## LOC100797105 (S5 DRBM domain-containing protein) in Glycine max

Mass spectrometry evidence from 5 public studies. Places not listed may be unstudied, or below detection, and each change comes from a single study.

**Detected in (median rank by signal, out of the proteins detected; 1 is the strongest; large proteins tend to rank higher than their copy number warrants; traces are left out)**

- seed — #390 of 3500 (1 study)
- leaf — #770 of 7200 (1 study)
- radicle — #810 of 3100 (1 study)
- alternative protein food — #1400 of 4300 (1 study)
- root — #2000 of 5500 (1 study)